Rattus norvegicus Tsc22d3 – TSC22 domain family protein 3

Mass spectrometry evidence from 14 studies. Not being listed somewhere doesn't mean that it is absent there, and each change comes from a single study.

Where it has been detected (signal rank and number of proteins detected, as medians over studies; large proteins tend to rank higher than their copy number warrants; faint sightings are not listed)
• cerebellar white matter	no. 910 of 4900 (1 study)
• PC12 cells	no. 1200 of 3900 (1 study)
• cerebellum molecular layer	no. 1500 of 5100 (1 study)
• bone marrow mesenchymal stromal cells	no. 2400 of 7300 (1 study)
• brain	no. 2400 of 5500 (2 studies, 1400 to 3300)
• hippocampus	no. 3000 of 8000 (3 studies, 2100 to 4200)
• neurointermediate lobe of pituitary	no. 3400 of 7000 (1 study)
• frontal cortex	no. 3200 of 4800 (1 study)
• spinal cord	no. 3400 of 4900 (3 studies, 1200 to 4100)

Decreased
• Tbx18 transduction vs GFP transduction [neonatal rat ventricular myocytes in culture]: 1.5x (n=5)